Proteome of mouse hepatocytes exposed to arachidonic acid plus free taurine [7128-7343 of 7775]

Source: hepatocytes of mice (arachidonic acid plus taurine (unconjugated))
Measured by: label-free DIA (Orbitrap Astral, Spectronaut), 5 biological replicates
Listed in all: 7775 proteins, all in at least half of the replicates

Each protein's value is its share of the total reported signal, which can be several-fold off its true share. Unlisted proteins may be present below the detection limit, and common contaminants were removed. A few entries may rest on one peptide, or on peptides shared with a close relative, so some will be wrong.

rank	gene name	share (ppm)	seen in
7128	Lrrc25	0.78	5/5
7129	Tead3	0.78	5/5
7130	Ifi44	0.78	5/5
7131	Myo1f	0.78	5/5
7132	Plcxd2	0.78	5/5
7133	Susd6	0.78	5/5
7134	Hyal1	0.77	5/5
7135	Ttc33	0.77	5/5
7136	Slc25a39	0.77	5/5
7137	Tbc1d7	0.77	5/5
7138	Fkbp7	0.77	5/5
7139	Nhsl1	0.77	5/5
7140	Gkap1	0.77	5/5
7141	Mettl8	0.77	5/5
7142	Mtnap1	0.76	5/5
7143	Cbl	0.76	5/5
7144	Atg13	0.76	5/5
7145	Plek	0.76	5/5
7146	Frs2	0.76	5/5
7147	Nme7	0.76	5/5
7148	Sp2	0.76	5/5
7149	Eya3	0.76	5/5
7150	Trmt6	0.76	5/5
7151	Tmco4	0.76	5/5
7152	Epg5	0.76	5/5
7153	Rbm43	0.75	5/5
7154	Pf4	0.75	5/5
7155	Tcn2	0.75	5/5
7156	Ttpal	0.75	5/5
7157	Aven	0.75	5/5
7158	Trim11	0.75	5/5
7159	Pyhin1	0.75	5/5
7160	Rpap1	0.75	5/5
7161	Cep85l	0.75	5/5
7162	Bnip2	0.75	5/5
7163	Trim27	0.75	5/5
7164	Higd2a	0.74	5/5
7165	Wdr4	0.74	5/5
7166	Rnf214	0.74	5/5
7167	Atg101	0.74	5/5
7168	Med22	0.74	5/5
7169	Rnaseh2c	0.74	5/5
7170	Pank3	0.74	5/5
7171	Rtn1	0.74	5/5
7172	Fam25a	0.74	5/5
7173	Ccdc50	0.74	5/5
7174	Hpf1	0.74	5/5
7175	Jade3	0.73	5/5
7176	Ftsj1	0.73	5/5
7177	Ltf	0.73	5/5
7178	Efnb1	0.73	5/5
7179	Prrc2b	0.73	5/5
7180	Tgfb1i1	0.73	5/5
7181	Hps5	0.73	5/5
7182	Kdm5c	0.73	5/5
7183	Mcrs1	0.73	5/5
7184	Zbtb11	0.73	5/5
7185	Q5XFZ0	0.73	5/5
7186	Adat1	0.73	5/5
7187	Ufsp1	0.73	5/5
7188	Gnb4	0.73	5/5
7189	Cdc42bpg	0.73	5/5
7190	Tbc1d10b	0.72	5/5
7191	Smg9	0.72	5/5
7192	Rasal2	0.72	5/5
7193	Eif1b	0.72	5/5
7194	Nr1h2	0.72	5/5
7195	Slc10a6	0.72	5/5
7196	Gimap9	0.72	5/5
7197	Adgre5	0.72	5/5
7198	Syne3	0.72	5/5
7199	Elp4	0.72	5/5
7200	Prom1	0.72	5/5
7201	Slc25a31	0.72	4/5
7202	Ttyh3	0.72	5/5
7203	Il4r	0.72	5/5
7204	Ambra1	0.71	5/5
7205	Kansl2	0.71	5/5
7206	Rusc1	0.71	5/5
7207	Prelp	0.71	5/5
7208	Supt3	0.71	5/5
7209	Bud23	0.71	5/5
7210	Gmds	0.71	5/5
7211	Fbxo28	0.71	5/5
7212	Rps6ka4	0.71	5/5
7213	Leng1	0.71	5/5
7214	Ifi207	0.71	5/5
7215	Rubcn	0.71	5/5
7216	Ap4e1	0.71	5/5
7217	Atg4a	0.7	5/5
7218	Tnfaip2	0.7	5/5
7219	Setd1b	0.7	5/5
7220	Fyn	0.7	5/5
7221	Bcl10	0.7	5/5
7222	Eapp	0.7	5/5
7223	Slc7a8	0.7	5/5
7224	R3hdm2	0.7	5/5
7225	Znf629	0.7	5/5
7226	Ubtd2	0.7	5/5
7227	Ppp1r13b	0.7	5/5
7228	Fbxl15	0.7	5/5
7229	Entpd2	0.7	5/5
7230	Cinp	0.7	5/5
7231	Cav1	0.7	5/5
7232	Ugt1a7	0.7	5/5
7233	Ogdhl	0.69	5/5
7234	Rcn3	0.69	5/5
7235	Arid4b	0.69	5/5
7236	Haus5	0.69	5/5
7237	Terf1	0.69	5/5
7238	Zbtb16	0.69	5/5
7239	Zmat1	0.69	5/5
7240	Adam23	0.69	5/5
7241	Plin4	0.69	5/5
7242	Ten1	0.69	5/5
7243	Gpalpp1	0.69	5/5
7244	Gse1	0.69	5/5
7245	Adgrg3	0.69	5/5
7246	Prmt9	0.69	5/5
7247	Prkdc	0.68	5/5
7248	Insig1	0.68	5/5
7249	Epx	0.68	5/5
7250	Pgap2	0.68	5/5
7251	Serpina1e	0.68	5/5
7252	Uri1	0.68	5/5
7253	Rasgrp2	0.68	5/5
7254	Nrp1	0.68	5/5
7255	Eif4enif1	0.68	5/5
7256	Sntg2	0.68	5/5
7257	Zfyve9	0.68	5/5
7258	Naa38	0.68	5/5
7259	Bltp1	0.68	5/5
7260	Fam219b	0.68	5/5
7261	Nsmce2	0.68	5/5
7262	Fbxw8	0.67	5/5
7263	Terf2ip	0.67	5/5
7264	Kat6b	0.67	3/5
7265	Arih2	0.67	5/5
7266	Dnajc4	0.67	5/5
7267	Alkbh1	0.67	5/5
7268	Ap1g2	0.67	5/5
7269	Prg3	0.67	5/5
7270	Arnt	0.67	5/5
7271	Dcun1d2	0.67	5/5
7272	Trpm7	0.67	5/5
7273	Sirt1	0.67	5/5
7274	L3mbtl3	0.67	5/5
7275	Csnk1g1	0.67	5/5
7276	Rsbn1	0.67	5/5
7277	Dph6	0.66	5/5
7278	Dusp1	0.66	5/5
7279	St3gal6	0.66	5/5
7280	Dffa	0.66	5/5
7281	Kat5	0.66	5/5
7282	Megf9	0.66	5/5
7283	Plxnc1	0.66	5/5
7284	Pop5	0.66	3/5
7285	Usb1	0.66	5/5
7286	Dqx1	0.66	5/5
7287	Ulk3	0.66	5/5
7288	Procr	0.66	5/5
7289	Zbtb45	0.65	5/5
7290	Taok2	0.65	5/5
7291	Eef2k	0.65	5/5
7292	Znf740	0.65	5/5
7293	Lyz2	0.65	4/5
7294	Zmat3	0.65	5/5
7295	Slc19a1	0.65	5/5
7296	Slc41a2	0.65	5/5
7297	Emp2	0.65	5/5
7298	Brat1	0.64	5/5
7299	Cyb561d1	0.64	5/5
7300	Trim30a	0.64	5/5
7301	Lamb2	0.64	5/5
7302	Znrf1	0.64	5/5
7303	Lyst	0.64	5/5
7304	Zfpm1	0.64	5/5
7305	Ldb1	0.64	5/5
7306	Lpcat1	0.64	5/5
7307	Cyp2d40	0.64	5/5
7308	Ccnc	0.64	5/5
7309	Ipmk	0.64	5/5
7310	Rnaseh2b	0.64	5/5
7311	Kansl1	0.64	5/5
7312	Plekhm2	0.64	5/5
7313	Tec	0.64	5/5
7314	L3mbtl2	0.64	5/5
7315	Ncf4	0.64	4/5
7316	Pknox1	0.64	5/5
7317	Pomgnt1	0.63	5/5
7318	Nabp1	0.63	5/5
7319	Sipa1l3	0.63	5/5
7320	Usp38	0.63	5/5
7321	Zfp825	0.63	5/5
7322	Tanc1	0.63	5/5
7323	Ccdc85c	0.63	5/5
7324	Tfdp1	0.63	5/5
7325	Usp42	0.63	5/5
7326	Lysmd1	0.63	5/5
7327	Odf2	0.62	5/5
7328	Znf511	0.62	4/5
7329	Prrg4	0.62	5/5
7330	Bicral	0.62	5/5
7331	Sp110	0.62	5/5
7332	Actr6	0.62	5/5
7333	Klf10	0.62	5/5
7334	Tm2d1	0.62	5/5
7335	Setd6	0.62	5/5
7336	Pdcd7	0.61	5/5
7337	Cc2d1b	0.61	5/5
7338	Znf574	0.61	5/5
7339	Nprl2	0.61	5/5
7340	Rab11fip2	0.61	5/5
7341	Anxa13	0.61	5/5
7342	Bloc1s6	0.61	5/5
7343	Chmp7	0.61	5/5